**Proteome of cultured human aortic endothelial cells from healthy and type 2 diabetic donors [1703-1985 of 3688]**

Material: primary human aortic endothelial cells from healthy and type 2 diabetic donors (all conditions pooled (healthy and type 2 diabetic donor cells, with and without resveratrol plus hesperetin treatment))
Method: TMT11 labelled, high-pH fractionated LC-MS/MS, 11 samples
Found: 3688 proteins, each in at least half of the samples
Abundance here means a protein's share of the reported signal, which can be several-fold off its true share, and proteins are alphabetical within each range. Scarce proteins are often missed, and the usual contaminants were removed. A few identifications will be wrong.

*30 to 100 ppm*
symbol,protein name
ABHD14B,Putative protein-lysine deacylase ABHD14B
ACAP2,"Arf-GAP with coiled-coil, ANK repeat and PH domain-containing protein 2"
ACBD3,Golgi resident protein GCP60
ACSS1,"Acetyl-coenzyme A synthetase 2-like, mitochondrial"
ADAM15,Disintegrin and metalloproteinase domain-containing protein 15
ADAR,Double-stranded RNA-specific adenosine deaminase
ADGRF5,Adhesion G protein-coupled receptor F5
AGFG1,Arf-GAP domain and FG repeat-containing protein 1
AIDA,"Axin interactor, dorsalization-associated protein"
ALDH3A2,Aldehyde dehydrogenase family 3 member A2
ANP32E,Acidic leucine-rich nuclear phosphoprotein 32 family member E
ARAP3,"Arf-GAP with Rho-GAP domain, ANK repeat and PH domain-containing protein 3"
ARF6,ADP-ribosylation factor 6
ARGLU1,Arginine and glutamate-rich protein 1
ARHGAP17,Rho GTPase-activating protein 17
ARHGAP29,Rho GTPase-activating protein 29
ARHGEF10,Rho guanine nucleotide exchange factor 10
ARL3,ADP-ribosylation factor-like protein 3
ATG3,Ubiquitin-like-conjugating enzyme ATG3
ATP13A1,Endoplasmic reticulum transmembrane helix translocase
ATP2B1,Plasma membrane calcium-transporting ATPase 1
ATP6AP1,V-type proton ATPase subunit S1
ATP6V1H,V-type proton ATPase subunit H
ATPAF2,ATP synthase mitochondrial F1 complex assembly factor 2
BDH2,Dehydrogenase/reductase SDR family member 6
BPNT1,"3'(2'),5'-bisphosphate nucleotidase 1"
BPNT2,"Golgi-resident adenosine 3',5'-bisphosphate 3'-phosphatase"
BRK1,Protein BRICK1
CAP2,Adenylyl cyclase-associated protein 2
CARD16/CASP1,Caspase recruitment domain-containing protein 16
CBX5,Chromobox protein homolog 5
CCDC25,Coiled-coil domain-containing protein 25
CD46,Membrane cofactor protein
CD99,CD99 antigen
CDC5L,Cell division cycle 5-like protein
CEP170,Centrosomal protein of 170 kDa
CFAP20,Cilia- and flagella-associated protein 20
CHERP,Calcium homeostasis endoplasmic reticulum protein
CHMP4A,Charged multivesicular body protein 4a
CHMP5,Charged multivesicular body protein 5
CISD2,CDGSH iron-sulfur domain-containing protein 2
CLASP1,CLIP-associating protein 1
CLDN5,Claudin-5
CLPP,"ATP-dependent Clp protease proteolytic subunit, mitochondrial"
CLPX,"ATP-dependent clpX-like chaperone, mitochondrial"
CNPY4,Protein canopy homolog 4
CNRIP1,CB1 cannabinoid receptor-interacting protein 1
COMMD9,COMM domain-containing protein 9
COPS3,COP9 signalosome complex subunit 3
COX5B,"Cytochrome c oxidase subunit 5B, mitochondrial"
CPSF7,Cleavage and polyadenylation specificity factor subunit 7
CPT1A,"Carnitine O-palmitoyltransferase 1, liver isoform"
CPT2,"Carnitine O-palmitoyltransferase 2, mitochondrial"
CRIM1,Cysteine-rich motor neuron 1 protein
CROCC,Rootletin
CSNK2A1/CSNK2A3,Casein kinase II subunit alpha
CSTF2,Cleavage stimulation factor subunit 2
CTBP2,C-terminal-binding protein 2
CTNNBL1,Beta-catenin-like protein 1
CUL1,Cullin-1
CUL4A,Cullin-4A
CYB5B,Cytochrome b5 type B
CYP20A1,Cytochrome P450 20A1
CYRIA,CYFIP-related Rac1 interactor A
CZIB,CXXC motif containing zinc binding protein
DAG1,Dystroglycan 1
DARS2,"Aspartate--tRNA ligase, mitochondrial"
DDRGK1,DDRGK domain-containing protein 1
DDX42,ATP-dependent RNA helicase DDX42
DERA,Deoxyribose-phosphate aldolase
DFFA,DNA fragmentation factor subunit alpha
DHX29,ATP-dependent RNA helicase DHX29
DNASE2,Deoxyribonuclease-2-alpha
DOCK4,Dedicator of cytokinesis protein 4
DYNLRB1/DYNLRB2,Dynein light chain roadblock-type 1
EFL1,Elongation factor-like GTPase 1
EIF2B1,Translation initiation factor eIF2B subunit alpha
EIF2B2,Translation initiation factor eIF2B subunit beta
ELAVL1,ELAV-like protein 1
ELMO1,Engulfment and cell motility protein 1
EMC7,Endoplasmic reticulum membrane protein complex subunit 7
ENDOD1,Endonuclease domain-containing 1 protein
EPS15,Epidermal growth factor receptor substrate 15
ETHE1,"Persulfide dioxygenase ETHE1, mitochondrial"
FAHD2A/FAHD2B,"Oxaloacetate tautomerase FAHD2A, mitochondrial"
FAM50A,Protein FAM50A
FDFT1,Squalene synthase
FGD5,"FYVE, RhoGEF and PH domain-containing protein 5"
FNDC3A,Fibronectin type-III domain-containing protein 3A
FNDC3B,Fibronectin type III domain-containing protein 3B
FNTA,Protein farnesyltransferase/geranylgeranyltransferase type-1 subunit alpha
FOCAD,Focadhesin
FTO,Alpha-ketoglutarate-dependent dioxygenase FTO
GAK,Cyclin-G-associated kinase
GALE,UDP-glucose 4-epimerase
GCLM,Glutamate--cysteine ligase regulatory subunit
GIPC1,PDZ domain-containing protein GIPC1
GLCE,D-glucuronyl C5-epimerase
GM2A,Ganglioside GM2 activator
GMPPA,Mannose-1-phosphate guanylyltransferase regulatory subunit alpha
GMPPB,Mannose-1-phosphate guanylyltransferase catalytic subunit beta
GNA13,Guanine nucleotide-binding protein subunit alpha-13
GNL1,Guanine nucleotide-binding protein-like 1
GOLIM4,Golgi integral membrane protein 4
H2BC21/H2BC3/H2BC17/…,Histone H2B type 2-E
H6PD,GDH/6PGL endoplasmic bifunctional protein
HDGFL2,Hepatoma-derived growth factor-related protein 2
HEBP2,Heme-binding protein 2
HMGA1,High mobility group protein HMG-I/HMG-Y
HMGN1,Non-histone chromosomal protein HMG-14
HS1BP3,HCLS1-binding protein 3
HYAL2,Hyaluronidase-2
ICAM1,Intercellular adhesion molecule 1
ITGB5,Integrin beta-5
ITPRID2,Protein ITPRID2
JAM3,Junctional adhesion molecule C
JPT2,Jupiter microtubule associated homolog 2
KDELR1/KDELR2,ER lumen protein-retaining receptor 1
KIAA1755,Uncharacterized protein KIAA1755
KPNA1,Importin subunit alpha-5
LNPEP,Leucyl-cystinyl aminopeptidase
LUC7L3,Luc7-like protein 3
M6PR,Cation-dependent mannose-6-phosphate receptor
MAGOHB/MAGOH,Protein mago nashi homolog 2
MAN2B1,Lysosomal alpha-mannosidase
MAP2K2,Dual specificity mitogen-activated protein kinase kinase 2
MAP7D1,MAP7 domain-containing protein 1
MCTS1,Malignant T-cell-amplified sequence 1
MMS19,MMS19 nucleotide excision repair protein homolog
MPRIP,Myosin phosphatase Rho-interacting protein
MRE11,Double-strand break repair protein MRE11
MRPL12,Large ribosomal subunit protein bL12m
MRPL21,Large ribosomal subunit protein bL21m
MRPL4,Large ribosomal subunit protein uL4m
MRPL46,Large ribosomal subunit protein mL46
MRPS27,Small ribosomal subunit protein mS27
MRPS31,Small ribosomal subunit protein mS31
MRPS34,Small ribosomal subunit protein mS34
MRPS5,Small ribosomal subunit protein uS5m
MRPS7,Small ribosomal subunit protein uS7m
MSH2,DNA mismatch repair protein Msh2
MTA2,Metastasis-associated protein MTA2
MYO10,Unconventional myosin-X
MYO9B,Unconventional myosin-IXb
NAA10,N-alpha-acetyltransferase 10
NCAPH,Condensin complex subunit 2
NCK1,SH2/SH3 adapter protein NCK1
NDRG1,Protein NDRG1
NDUFV1,"NADH dehydrogenase [ubiquinone] flavoprotein 1, mitochondrial"
NEDD4,E3 ubiquitin-protein ligase NEDD4
NEMF,Ribosome quality control complex subunit NEMF
NFU1,"NFU1 iron-sulfur cluster scaffold homolog, mitochondrial"
NIT2,Omega-amidase NIT2
NOP58,Nucleolar protein 58
NOVA2,RNA-binding protein Nova-2
NPC1,NPC intracellular cholesterol transporter 1
NRDC,Nardilysin
NRP2,Neuropilin-2
NUDCD1,NudC domain-containing protein 1
NUP133,Nuclear pore complex protein Nup133
NUP62,Nuclear pore glycoprotein p62
P2RX4,P2X purinoceptor 4
PBXIP1,Pre-B-cell leukemia transcription factor-interacting protein 1
PCYT1A,Choline-phosphate cytidylyltransferase A
PDCD10,Programmed cell death protein 10
PDCD6,Programmed cell death protein 6
PDXDC1,Pyridoxal-dependent decarboxylase domain-containing protein 1
PFDN6,Prefoldin subunit 6
PFN2,Profilin-2
PGP,Glycerol-3-phosphate phosphatase
PGRMC1,Membrane-associated progesterone receptor component 1
PHACTR2,Phosphatase and actin regulator 2
PHF21B,PHD finger protein 21B
PIP4K2B,Phosphatidylinositol 5-phosphate 4-kinase type-2 beta
PKN1,Serine/threonine-protein kinase N1
PLCB3,"1-phosphatidylinositol 4,5-bisphosphate phosphodiesterase beta-3"
PLD1,Phospholipase D1
POLDIP2,Polymerase delta-interacting protein 2
PPFIBP1,Liprin-beta-1
PPID,Peptidyl-prolyl cis-trans isomerase D
PPP1R12C,Protein phosphatase 1 regulatory subunit 12C
PPP1R7,Protein phosphatase 1 regulatory subunit 7
PPP4R1,Serine/threonine-protein phosphatase 4 regulatory subunit 1
PREX1,"Phosphatidylinositol 3,4,5-trisphosphate-dependent Rac exchanger 1 protein"
PRKAA1,5'-AMP-activated protein kinase catalytic subunit alpha-1
PRPF31,U4/U6 small nuclear ribonucleoprotein Prp31
PRPF4,U4/U6 small nuclear ribonucleoprotein Prp4
PRPS2,Ribose-phosphate pyrophosphokinase 2
PSMD9,26S proteasome non-ATPase regulatory subunit 9
PSME3IP1,PSME3-interacting protein
PTCD3,Small ribosomal subunit protein mS39
PYCR1,"Pyrroline-5-carboxylate reductase 1, mitochondrial"
QKI,KH domain-containing RNA-binding protein QKI
RAB11FIP5,Rab11 family-interacting protein 5
RAB21,Ras-related protein Rab-21
RAB27A,Ras-related protein Rab-27A
RAB3GAP1,Rab3 GTPase-activating protein catalytic subunit
RAB3GAP2,Rab3 GTPase-activating protein non-catalytic subunit
RAB8B,Ras-related protein Rab-8B
RABEP1,Rab GTPase-binding effector protein 1
RASA1,Ras GTPase-activating protein 1
RBM3,RNA-binding protein 3
RBM4/RBM4B,RNA-binding protein 4
RBM8A,RNA-binding protein 8A
RHOB,Rho-related GTP-binding protein RhoB
RHOC,Rho-related GTP-binding protein RhoC
RHOJ,Rho-related GTP-binding protein RhoJ
RIPOR1,Rho family-interacting cell polarization regulator 1
ROCK1,Rho-associated protein kinase 1
RP2,Protein XRP2
RPS27L/RPS27,Ribosomal protein eS27-like
RPS4Y1,"Small ribosomal subunit protein eS4, Y isoform 1"
RUFY1,RUN and FYVE domain-containing protein 1
SCAMP1,Secretory carrier-associated membrane protein 1
SCAMP2,Secretory carrier-associated membrane protein 2
SCAMP4,Secretory carrier-associated membrane protein 4
SCCPDH,Saccharopine dehydrogenase-like oxidoreductase
SEC24B,Protein transport protein Sec24B
SEC63,Translocation protein SEC63 homolog
SELENOF,Selenoprotein F
SERF2,Small EDRK-rich factor 2
SF3A2,Splicing factor 3A subunit 2
SFXN3,Sideroflexin-3
SGTA,Small glutamine-rich tetratricopeptide repeat-containing protein alpha
SH3PXD2B,SH3 and PX domain-containing protein 2B
SKIC3,Superkiller complex protein 3
SLC16A1,Monocarboxylate transporter 1
SLC35B2,Adenosine 3'-phospho 5'-phosphosulfate transporter 1
SLC39A7,Zinc transporter SLC39A7
SLIRP,"SRA stem-loop-interacting RNA-binding protein, mitochondrial"
SMAD1/SMAD5,Mothers against decapentaplegic homolog 1
SMC2,Structural maintenance of chromosomes protein 2
SNCG,Gamma-synuclein
SNRPC,U1 small nuclear ribonucleoprotein C
SNX5,Sorting nexin-5
SPECC1L,Cytospin-A
SPG21,Maspardin
SRSF11,Serine/arginine-rich splicing factor 11
SRSF9,Serine/arginine-rich splicing factor 9
STAB1,Stabilin-1
STAM,Signal transducing adapter molecule 1
STAT6,Signal transducer and activator of transcription 6
STK25,Serine/threonine-protein kinase 25
STRN,Striatin
SULF2,Extracellular sulfatase Sulf-2
SUMO1,Small ubiquitin-related modifier 1
SUPT16H,FACT complex subunit SPT16
SYPL1,Synaptophysin-like protein 1
TAGLN,Transgelin
TAX1BP3,Tax1-binding protein 3
TBC1D13,TBC1 domain family member 13
THUMPD1,THUMP domain-containing protein 1
TIAL1,Nucleolysin TIAR
TIMM50,Mitochondrial import inner membrane translocase subunit TIM50
TMEM263,Transmembrane protein 263
TMEM33,Transmembrane protein 33
TMEM65,Transmembrane protein 65
TNFSF4,Tumor necrosis factor ligand superfamily member 4
TOP1,DNA topoisomerase 1
TPM2,Tropomyosin beta chain
TRIP6,Thyroid receptor-interacting protein 6
TSNAX,Translin-associated protein X
TTC1,Tetratricopeptide repeat protein 1
TTLL12,Tubulin--tyrosine ligase-like protein 12
TUBA4A,Tubulin alpha-4A chain
TUBB2A/TUBB2B,Tubulin beta-2A chain
TXNRD2,"Thioredoxin reductase 2, mitochondrial"
UBE2D2,Ubiquitin-conjugating enzyme E2 D2
UCHL5,Ubiquitin carboxyl-terminal hydrolase isozyme L5
UMPS,Uridine 5'-monophosphate synthase
UPP1,Uridine phosphorylase 1
UQCRC1,"Cytochrome b-c1 complex subunit 1, mitochondrial"
UQCRFS1/UQCRFS1P1,"Cytochrome b-c1 complex subunit Rieske, mitochondrial"
VPS18,Vacuolar protein sorting-associated protein 18 homolog
VPS4B,Vacuolar protein sorting-associated protein 4B
VTA1,Vacuolar protein sorting-associated protein VTA1 homolog
WDR77,Methylosome protein WDR77
XRN2,5'-3' exoribonuclease 2
XXYLT1,Xyloside xylosyltransferase 1
YARS2,"Tyrosine--tRNA ligase, mitochondrial"
YTHDF3,YTH domain-containing family protein 3
ZC3HAV1,Zinc finger CCCH-type antiviral protein 1
ZRANB2,Zinc finger Ran-binding domain-containing protein 2